# Proteome of the gnathosoma (mouthparts) of the honey bee parasitic mite Varroa destructor (rows 1–298 of 1494)

The gnathosoma is the mouthpart region of mites. It carries the chelicerae and palps the mite uses to pierce and feed on its honey bee host, and it may also serve in taste and smell. Gnathosomata were cut from adult Varroa destructor mites under a microscope and pooled from hundreds of individuals per sample. Proteins were extracted in SDS buffer, digested on S-Trap columns and identified against Varroa protein sequences predicted from the genome and from a gnathosoma transcriptome.

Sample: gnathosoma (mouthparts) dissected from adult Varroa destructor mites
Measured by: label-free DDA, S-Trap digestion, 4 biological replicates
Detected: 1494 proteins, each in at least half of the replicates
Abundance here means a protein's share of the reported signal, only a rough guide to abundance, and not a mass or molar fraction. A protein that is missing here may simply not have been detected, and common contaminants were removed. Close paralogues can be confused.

| Id | Name | Amount (ppm) |
| --- | --- | --- |
| XP_022651590.1 | actin, clone 403-like | 72000 |
| XP_022647816.1 | uncharacterized protein LOC111244705 | 68000 |
| XP_022647130.1 | alpha-crystallin A chain-like | 51000 |
| XP_022646683.1 | apolipophorins-like | 28000 |
| XP_022667920.1 | ATP synthase subunit beta, mitochondrial | 22000 |
| XP_022646839.1 | paramyosin | 21000 |
| XP_022671102.1 | ATP synthase subunit alpha, mitochondrial-like | 16000 |
| XP_022664264.1 | heat shock 70 kDa protein cognate 4-like | 14000 |
| XP_022644832.1 | myosin heavy chain, muscle-like isoform X1 | 14000 |
| XP_022655133.1 | glyceraldehyde-3-phosphate dehydrogenase-like | 14000 |
| XP_022652204.1 | filamin-A-like | 13000 |
| XP_022667928.1 | calcium-transporting ATPase sarcoplasmic/endoplasmic reticulum type-like isoform X3 | 11000 |
| XP_022647654.1 | twitchin-like isoform X1 | 10000 |
| AGW50714.1 | large lipid transfer protein | 10000 |
| XP_022672753.1 | aconitate hydratase, mitochondrial-like | 9600 |
| XP_022663765.1 | tubulin beta chain-like | 9400 |
| XP_022661620.1 | catalase-like isoform X1 | 9300 |
| XP_022660414.1 | malate dehydrogenase, mitochondrial-like | 9100 |
| XP_022661469.1 | microtubule-actin cross-linking factor 1-like isoform X6 | 8900 |
| XP_022651269.1 | adipocyte plasma membrane-associated protein-like | 8700 |
| XP_022661927.1 | tropomyosin isoform X4 | 8200 |
| XP_022644755.1 | spectrin alpha chain-like | 7800 |
| APZ76640.1 | saliva protein, partial | 7600 |
| XP_022645714.1 | uncharacterized protein LOC111243821 | 7400 |
| XP_022654376.1 | troponin T-like | 7300 |
| XP_022647500.1 | heat shock protein 83-like | 6700 |
| XP_022657341.1 | elongation factor 1-alpha 1-like | 6600 |
| XP_022668058.1 | fructose-bisphosphate aldolase A-like | 6500 |
| XP_022644111.1 | uncharacterized protein LOC111243183 | 6400 |
| XP_022650615.1 | uncharacterized protein LOC111245898 | 6400 |
| XP_022653244.1 | uncharacterized protein LOC111247001 | 6200 |
| XP_022651350.1 | uncharacterized protein LOC111246285 isoform X2 | 6100 |
| XP_022646343.1 | transforming growth factor-beta-induced protein ig-h3-like | 5900 |
| XP_022646803.1 | ADP,ATP carrier protein 1-like | 5900 |
| XP_022644172.1 | actin-5C | 5600 |
| XP_022671659.1 | tubulin alpha-1D chain | 5600 |
| XP_022658270.1 | alpha-actinin isoform X1 | 5600 |
| XP_022668346.1 | spectrin beta chain-like isoform X1 | 5500 |
| XP_022668602.1 | sodium/potassium-transporting ATPase subunit alpha-like isoform X1 | 5300 |
| XP_022670609.1 | titin-like isoform X1 | 5300 |
| XP_022664047.1 | 60 kDa heat shock protein, mitochondrial-like | 5300 |
| XP_022663966.1 | myosin regulatory light chain 2-like | 5100 |
| XP_022658338.1 | cytochrome c | 4500 |
| XP_022650750.1 | probable citrate synthase 2, mitochondrial isoform X1 | 4300 |
| XP_022664324.1 | nesprin-1-like isoform X4 | 4200 |
| XP_022660123.1 | adult-specific rigid cuticular protein 15.5-like | 3900 |
| XP_022673201.1 | ATP synthase subunit d, mitochondrial-like | 3900 |
| XP_022650111.1 | cuticle protein-like | 3900 |
| XP_022646285.1 | histone H2A-like | 3800 |
| XP_022668776.1 | enolase-like | 3800 |
| XP_022652035.1 | uncharacterized protein LOC111246540 | 3800 |
| XP_022650527.1 | voltage-dependent anion-selective channel protein 2-like | 3600 |
| XP_022672519.1 | 78 kDa glucose-regulated protein-like | 3500 |
| XP_022664919.1 | obscurin-like isoform X5 | 3500 |
| XP_022661622.1 | cuticle protein 21-like | 3400 |
| XP_022667514.1 | ankyrin-2-like isoform X1 | 3400 |
| XP_022670288.1 | cytochrome b-c1 complex subunit 2, mitochondrial-like | 3200 |
| XP_022665645.1 | heat shock 70 kDa protein cognate 4 | 3200 |
| XP_022653346.1 | adult-specific rigid cuticular protein 15.7-like | 3200 |
| XP_022659024.1 | mitochondrial-processing peptidase subunit beta-like | 3200 |
| XP_022673197.1 | retinal dehydrogenase 2-like | 3200 |
| XP_022664904.1 | cuticle protein 63-like | 3000 |
| XP_022661934.1 | tropomyosin isoform X9 | 3000 |
| XP_022648447.1 | glutathione S-transferase Mu 1-like | 3000 |
| XP_022647419.1 | polysialoglycoprotein-like isoform X1 | 2900 |
| XP_022669465.1 | tubulin beta chain-like | 2800 |
| XP_022660122.1 | cuticle protein 14-like | 2800 |
| XP_022646499.1 | stress-70 protein, mitochondrial-like | 2700 |
| XP_022653294.1 | pro-resilin-like | 2700 |
| XP_022650420.1 | probable isocitrate dehydrogenase | 2700 |
| XP_022646546.1 | uncharacterized protein LOC111244124 | 2700 |
| XP_022654830.1 | uncharacterized protein LOC111247770 | 2500 |
| XP_022652663.1 | 2-oxoglutarate dehydrogenase, mitochondrial-like isoform X1 | 2500 |
| XP_022644543.1 | uncharacterized protein LOC111243365 | 2300 |
| XP_022652133.1 | uncharacterized protein LOC111246577 | 2300 |
| XP_022648590.1 | glutamate dehydrogenase, mitochondrial-like isoform X1 | 2300 |
| XP_022661668.1 | glycine-rich cell wall structural protein-like | 2200 |
| XP_022665322.1 | fatty acid-binding protein homolog 5-like | 2200 |
| XP_022660458.1 | trifunctional enzyme subunit alpha, mitochondrial-like isoform X1 | 2200 |
| XP_022649326.1 | muscle LIM protein 1-like | 2200 |
| XP_022659156.1 | probable phosphoglycerate kinase | 2100 |
| XP_022644600.1 | fumarate hydratase, mitochondrial-like isoform X1 | 2100 |
| XP_022660124.1 | cuticle protein 14-like | 2100 |
| XP_022658484.1 | uncharacterized protein LOC111249193 | 2000 |
| XP_022670864.1 | peptidyl-prolyl cis-trans isomerase-like | 2000 |
| XP_022665555.1 | electron transfer flavoprotein subunit beta-like | 2000 |
| XP_022666481.1 | uncharacterized protein LOC111252575 isoform X1 | 1900 |
| XP_022662203.1 | S-formylglutathione hydrolase-like | 1900 |
| XP_022652031.1 | protein disulfide-isomerase 2-like | 1900 |
| XP_022663949.1 | tubulin alpha-1C chain-like | 1900 |
| XP_022664845.1 | alpha-2-macroglobulin-like isoform X3 | 1800 |
| XP_022667400.1 | ATP synthase subunit b, mitochondrial-like | 1800 |
| XP_022669247.1 | uncharacterized protein LOC111253709 | 1800 |
| XP_022669625.1 | uncharacterized protein LOC111253821 | 1800 |
| XP_022665513.1 | talin-2-like isoform X1 | 1800 |
| XP_022652608.1 | heat shock protein beta-1-like isoform X1 | 1800 |
| XP_022655741.1 | dihydrolipoyl dehydrogenase, mitochondrial-like | 1800 |
| XP_022662284.1 | succinate dehydrogenase [ubiquinone] flavoprotein subunit, mitochondrial-like | 1800 |
| XP_022657802.1 | cytochrome c oxidase subunit 5B, mitochondrial-like | 1700 |
| XP_022666130.1 | NADH-ubiquinone oxidoreductase 75 kDa subunit, mitochondrial-like isoform X1 | 1700 |
| XP_022661314.1 | vinculin-like isoform X1 | 1700 |
| XP_022656524.1 | triosephosphate isomerase-like | 1700 |
| XP_022655493.1 | cytochrome c oxidase subunit 4 isoform 1, mitochondrial-like isoform X1 | 1700 |
| XP_022666073.1 | heat shock 70 kDa protein 4-like | 1600 |
| XP_022651686.1 | uncharacterized protein LOC111246406 | 1600 |
| XP_022649986.1 | uncharacterized protein LOC111245618 | 1600 |
| XP_022664933.1 | protein disulfide-isomerase A3-like | 1600 |
| XP_022654216.1 | calreticulin-like | 1500 |
| XP_022654239.1 | probable electron transfer flavoprotein subunit alpha, mitochondrial | 1500 |
| XP_022653541.1 | muscle-specific protein 20-like isoform X1 | 1500 |
| XP_022662846.1 | 10 kDa heat shock protein, mitochondrial-like | 1500 |
| XP_022655065.1 | glucose-6-phosphate isomerase-like isoform X1 | 1500 |
| XP_022646293.1 | histone H4-like | 1500 |
| XP_022650755.1 | tubulin beta chain | 1500 |
| XP_022665295.1 | uncharacterized protein LOC111252109 | 1400 |
| XP_022660223.1 | vitellogenin-6-like | 1400 |
| XP_022653891.1 | uncharacterized protein LOC111247352 | 1400 |
| XP_022658054.1 | hydroxyacid-oxoacid transhydrogenase, mitochondrial-like | 1400 |
| XP_022660478.1 | trifunctional enzyme subunit beta, mitochondrial-like | 1400 |
| XP_022653924.1 | acetyl-CoA acetyltransferase, mitochondrial-like isoform X1 | 1400 |
| XP_022650430.1 | NADP-dependent malic enzyme-like isoform X1 | 1400 |
| XP_022659661.1 | muscle LIM protein 1-like | 1400 |
| XP_022649228.1 | uncharacterized protein LOC111245286 | 1400 |
| XP_022669158.1 | protein hu-li tai shao-like isoform X1 | 1400 |
| XP_022652032.1 | dihydrolipoyllysine-residue acetyltransferase component of pyruvate dehydrogenase complex, mitochondrial-like | 1400 |
| XP_022650905.1 | ATP synthase subunit O, mitochondrial-like | 1300 |
| XP_022648127.1 | peroxiredoxin-1-like | 1300 |
| XP_022672824.1 | neuropeptide-like protein 31 | 1300 |
| XP_022652222.1 | cuticle protein 38-like | 1300 |
| XP_022647165.1 | uncharacterized protein LOC111244382 isoform X1 | 1300 |
| XP_022650657.1 | laminin subunit beta-2-like isoform X1 | 1300 |
| XP_022663188.1 | 14-3-3 protein zeta-like | 1300 |
| XP_022661438.1 | 3-ketoacyl-CoA thiolase, mitochondrial-like isoform X1 | 1300 |
| XP_022668190.1 | troponin I-like isoform X1 | 1300 |
| XP_022664342.1 | dihydrolipoyllysine-residue succinyltransferase component of 2-oxoglutarate dehydrogenase complex, mitochondrial-like | 1200 |
| XP_022665945.1 | phosphate carrier protein, mitochondrial-like | 1200 |
| XP_022672513.1 | probable medium-chain specific acyl-CoA dehydrogenase, mitochondrial isoform X1 | 1200 |
| XP_022667480.1 | aldehyde dehydrogenase, mitochondrial-like | 1200 |
| XP_022671281.1 | pyruvate kinase PKM-like isoform X1 | 1200 |
| XP_022654717.1 | peroxiredoxin-2-like | 1200 |
| XP_022643449.1 | 2,3-bisphosphoglycerate-independent phosphoglycerate mutase-like isoform X1 | 1200 |
| XP_022650517.1 | succinate--CoA ligase | 1200 |
| XP_022648461.1 | ATP synthase subunit gamma, mitochondrial-like | 1100 |
| XP_022655955.1 | annexin A4-like isoform X2 | 1100 |
| XP_022653989.1 | delta-1-pyrroline-5-carboxylate dehydrogenase, mitochondrial-like | 1100 |
| XP_022649291.1 | uncharacterized protein LOC111245329 | 1100 |
| XP_022663451.1 | succinate--CoA ligase | 1100 |
| XP_022652433.1 | protein stunted-like | 1100 |
| XP_022648786.1 | PDZ and LIM domain protein Zasp-like isoform X1 | 1100 |
| XP_022656297.1 | cuticle protein 8-like | 1100 |
| XP_022647163.1 | uncharacterized protein LOC111244379 | 1100 |
| XP_022658926.1 | paramyosin-like isoform X1 | 1100 |
| XP_022661718.1 | sarcalumenin-like isoform X1 | 1100 |
| XP_022647622.1 | sodium/potassium-transporting ATPase subunit beta-2-like | 1000 |
| XP_022663764.1 | translation elongation factor 2-like | 1000 |
| XP_022647659.1 | papilin-like isoform X1 | 1000 |
| XP_022659256.1 | cytochrome c oxidase subunit NDUFA4-like | 1000 |
| XP_022651744.1 | laminin-like protein epi-1 isoform X1 | 1000 |
| XP_022656962.1 | hydroxyacyl-coenzyme A dehydrogenase, mitochondrial-like | 990 |
| XP_022666114.1 | hemicentin-1-like | 980 |
| XP_022653377.1 | nucleoside diphosphate kinase B-like | 950 |
| XP_022649014.1 | ATPase inhibitor, mitochondrial-like | 940 |
| XP_022661284.1 | fatty acid-binding protein, heart-like | 940 |
| XP_022670220.1 | succinate dehydrogenase [ubiquinone] iron-sulfur subunit-like | 940 |
| XP_022668049.1 | NADH-ubiquinone oxidoreductase 49 kDa subunit-like | 920 |
| XP_022656084.1 | profilin-like | 920 |
| XP_022665066.1 | putative cytochrome c oxidase subunit 7A3, mitochondrial | 910 |
| XP_022648078.1 | uncharacterized protein LOC111244854 isoform X1 | 910 |
| XP_022670783.1 | V-type proton ATPase catalytic subunit A-like isoform X1 | 900 |
| XP_022667545.1 | glycerol-3-phosphate dehydrogenase, mitochondrial-like isoform X1 | 890 |
| XP_022646986.1 | CDGSH iron-sulfur domain-containing protein 1-like isoform X1 | 890 |
| XP_022655742.1 | superoxide dismutase | 880 |
| XP_022670463.1 | transketolase-like protein 2 | 870 |
| XP_022651532.1 | uncharacterized protein LOC111246338 isoform X1 | 860 |
| XP_022647564.1 | rab GDP dissociation inhibitor beta-like | 860 |
| XP_022659000.1 | peroxiredoxin-6-like | 850 |
| XP_022654744.1 | isocitrate dehydrogenase | 850 |
| XP_022655023.1 | ADP,ATP carrier protein 1-like | 840 |
| XP_022666874.1 | glycogen phosphorylase-like | 840 |
| XP_022659567.1 | putative defense protein Hdd11-like | 840 |
| XP_022658732.1 | pyruvate dehydrogenase E1 component subunit beta, mitochondrial-like | 820 |
| XP_022670275.1 | laminin subunit gamma-1-like isoform X1 | 810 |
| XP_022665835.1 | cytochrome b-c1 complex subunit Rieske, mitochondrial-like | 810 |
| XP_022648177.1 | cytochrome c1, heme protein, mitochondrial-like | 810 |
| XP_022649805.1 | aspartate aminotransferase, mitochondrial-like | 810 |
| XP_022665166.1 | protein Skeletor, isoforms B/C-like isoform X1 | 800 |
| XP_022652407.1 | dipeptidyl peptidase 3-like isoform X1 | 780 |
| XP_022663038.1 | ATP-citrate synthase-like isoform X2 | 770 |
| XP_022669954.1 | probable isocitrate dehydrogenase | 760 |
| XP_022645744.1 | uncharacterized protein F12A10.7-like | 760 |
| XP_022670644.1 | MICOS complex subunit MIC60-1-like isoform X1 | 750 |
| XP_022658019.1 | integrin-linked protein kinase homolog pat-4-like isoform X1 | 750 |
| XP_022650235.1 | tubulin beta chain-like isoform X1 | 750 |
| XP_022656687.1 | cathepsin D-like | 740 |
| XP_022663063.1 | arginine kinase-like isoform X2 | 730 |
| XP_022652627.1 | pyruvate dehydrogenase E1 component subunit alpha, mitochondrial-like | 720 |
| XP_022655473.1 | cuticle protein 14-like | 710 |
| XP_022650953.1 | adenylate kinase isoenzyme 1-like | 710 |
| XP_022670053.1 | uncharacterized protein LOC111253979 isoform X1 | 710 |
| XP_022672048.1 | NADH dehydrogenase [ubiquinone] iron-sulfur protein 3, mitochondrial-like | 710 |
| XP_022654690.1 | cuticle protein 65-like | 700 |
| XP_022659854.1 | involucrin-like isoform X1 | 700 |
| AFN88463.1 | vitellogenin 1 | 700 |
| XP_022671310.1 | uncharacterized protein LOC111254590 isoform X1 | 690 |
| XP_022666134.1 | synaptic vesicle membrane protein VAT-1 homolog-like isoform X1 | 690 |
| XP_022658156.1 | transitional endoplasmic reticulum ATPase-like isoform X1 | 690 |
| XP_022643829.1 | heat shock cognate 71 kDa protein-like | 690 |
| XP_022660070.1 | troponin I-like | 680 |
| XP_022643440.1 | soma ferritin-like | 680 |
| XP_022646492.1 | glycerol-3-phosphate dehydrogenase | 680 |
| XP_022647424.1 | calphotin-like isoform X1 | 670 |
| XP_022664511.1 | NADH dehydrogenase [ubiquinone] 1 alpha subcomplex subunit 9, mitochondrial-like | 650 |
| XP_022667663.1 | bifunctional 3'-phosphoadenosine 5'-phosphosulfate synthase-like isoform X2 | 650 |
| XP_022672206.1 | basigin-like isoform X1 | 650 |
| XP_022646340.1 | basic proline-rich protein-like isoform X1 | 650 |
| XP_022667135.1 | putative ATP synthase subunit f, mitochondrial | 640 |
| XP_022657280.1 | dihydropyrimidinase-like isoform X4 | 640 |
| XP_022657111.1 | cytochrome b-c1 complex subunit 7-like | 640 |
| XP_022673454.1 | proline-rich extensin-like protein EPR1 | 640 |
| XP_022664689.1 | cuticle protein-like | 630 |
| XP_022657854.1 | cuticle protein 38-like | 620 |
| XP_022645048.1 | uncharacterized protein LOC111243552 | 620 |
| XP_022661605.1 | malate dehydrogenase, cytoplasmic-like | 620 |
| XP_022664819.1 | ras-related protein Rab-5C-like | 620 |
| XP_022644280.1 | stress-induced-phosphoprotein 1-like | 610 |
| XP_022665665.1 | elongation factor 1-alpha | 600 |
| XP_022651773.1 | calphotin-like | 600 |
| XP_022655635.1 | uncharacterized protein LOC111248113 isoform X1 | 600 |
| XP_022655850.1 | moesin/ezrin/radixin homolog 1-like isoform X1 | 590 |
| XP_022669203.1 | uncharacterized protein LOC111253693 | 590 |
| XP_022666610.1 | uncharacterized protein LOC111252649 isoform X1 | 590 |
| XP_022658639.1 | insulin-degrading enzyme-like | 590 |
| XP_022650000.1 | lamin Dm0-like | 590 |
| XP_022658512.1 | glycine-rich protein-like | 590 |
| XP_022658034.1 | NADH dehydrogenase [ubiquinone] 1 alpha subcomplex subunit 10, mitochondrial-like | 590 |
| XP_022662996.1 | cytochrome c oxidase subunit 5A, mitochondrial-like | 580 |
| XP_022667011.1 | CAP-Gly domain-containing linker protein 1-like isoform X6 | 580 |
| XP_022645453.1 | histone H3.v1-like | 580 |
| XP_022653950.1 | sulfotransferase 1C2-like isoform X1 | 580 |
| XP_022661274.1 | protein D2-like isoform X1 | 580 |
| XP_022650664.1 | very-long-chain 3-oxoacyl-CoA reductase-B-like | 570 |
| XP_022672637.1 | torsin-1A-like isoform X2 | 570 |
| XP_022645339.1 | four and a half LIM domains protein 2-like | 570 |
| XP_022649065.1 | neuroglian-like | 560 |
| XP_022673141.1 | endochitinase-like | 560 |
| XP_022660042.1 | uncharacterized protein LOC111249869 | 560 |
| XP_022648844.1 | hsc70-interacting protein-like | 560 |
| XP_022660378.1 | enoyl-CoA hydratase, mitochondrial-like | 560 |
| XP_022657927.1 | zingipain-2-like | 560 |
| XP_022649355.1 | probable NADH dehydrogenase [ubiquinone] 1 alpha subcomplex subunit 12 | 550 |
| XP_022659790.1 | nidogen-1-like | 550 |
| XP_022646037.1 | heat shock protein beta-6-like | 550 |
| XP_022656514.1 | protein NDRG3-like isoform X1 | 550 |
| XP_022673017.1 | NADH dehydrogenase [ubiquinone] 1 beta subcomplex subunit 9-like | 540 |
| XP_022657097.1 | short-chain specific acyl-CoA dehydrogenase, mitochondrial-like | 530 |
| XP_022651097.1 | X-linked retinitis pigmentosa GTPase regulator-like isoform X1 | 530 |
| XP_022652690.1 | uncharacterized protein LOC111246781 isoform X4 | 520 |
| XP_022667072.1 | 4-aminobutyrate aminotransferase, mitochondrial-like isoform X1 | 520 |
| XP_022669227.1 | protein disulfide-isomerase A6 homolog | 500 |
| XP_022661764.1 | polyubiquitin-C-like | 500 |
| XP_022658415.1 | synaptopodin-2-like isoform X1 | 500 |
| XP_022650099.1 | 60S acidic ribosomal protein P0-like | 490 |
| XP_022652728.1 | ubiquitin-like modifier-activating enzyme 1 isoform X1 | 490 |
| XP_022649270.1 | cytosolic non-specific dipeptidase-like | 490 |
| XP_022649946.1 | endoplasmin homolog | 490 |
| XP_022656163.1 | succinate--CoA ligase | 470 |
| XP_022668615.1 | eukaryotic initiation factor 4A-I-like isoform X1 | 470 |
| XP_022653542.1 | muscle-specific protein 20-like isoform X2 | 470 |
| XP_022666766.1 | cofilin/actin-depolymerizing factor homolog | 470 |
| XP_022659282.1 | uncharacterized protein LOC111249545 | 470 |
| NP_758875.2 | cytochrome c oxidase subunit II (mitochondrion) | 470 |
| XP_022663866.1 | periaxin-like | 460 |
| XP_022645873.1 | adult-specific rigid cuticular protein 15.5-like | 460 |
| XP_022658263.1 | protein dj-1beta-like | 460 |
| XP_022664134.1 | T-complex protein 1 subunit eta-like isoform X1 | 450 |
| XP_022656938.1 | glutathione S-transferase Mu 1-like | 440 |
| XP_022644105.1 | collagen alpha-5(IV) chain-like isoform X1 | 440 |
| XP_022651071.1 | BAI1-associated protein 3-like isoform X2 | 440 |
| XP_022645035.1 | uncharacterized protein LOC111243547 | 440 |
| XP_022646972.1 | leucine-rich PPR motif-containing protein, mitochondrial-like | 440 |
| XP_022666943.1 | pyruvate dehydrogenase protein X component, mitochondrial-like | 440 |
| XP_022645189.1 | CD109 antigen-like isoform X2 | 440 |
| XP_022646882.1 | bifunctional purine biosynthesis protein PURH-like isoform X1 | 430 |
| XP_022660067.1 | prohibitin-2-like | 430 |
| XP_022646682.1 | NADH dehydrogenase [ubiquinone] 1 alpha subcomplex subunit 6-like | 420 |
| XP_022664567.1 | ATP synthase subunit e, mitochondrial-like | 420 |
| XP_022650957.1 | pyruvate carboxylase, mitochondrial-like | 420 |
| XP_022668523.1 | saccharopine dehydrogenase-like oxidoreductase isoform X1 | 420 |
| XP_022662659.1 | ES1 protein homolog, mitochondrial-like | 420 |
| XP_022652668.1 | 3-hydroxyacyl-CoA dehydrogenase type-2-like | 420 |
| XP_022661701.1 | leupaxin-like isoform X1 | 410 |
| XP_022671079.1 | superoxide dismutase | 410 |
| XP_022657877.1 | glutamine synthetase 2 cytoplasmic-like isoform X1 | 410 |
| XP_022644517.1 | vinexin-like isoform X3 | 410 |
| XP_022660639.1 | cAMP-dependent protein kinase regulatory subunit-like isoform X2 | 400 |
| XP_022662055.1 | hypoxia up-regulated protein 1-like | 400 |
| XP_022653269.1 | superoxide dismutase | 400 |
| XP_022652943.1 | cathepsin L1-like | 400 |

Muscle proteins are prominent near the top, including actin, paramyosin, muscle myosin heavy chain, twitchin, tropomyosin and troponin T, as expected for mouthparts moved by their own musculature. Apolipophorin-like and large lipid transfer proteins are probably carried in with hemolymph, while cuticular proteins and a saliva protein reflect the exoskeleton and feeding apparatus. Many abundant entries are uncharacterized mite proteins with no clear function.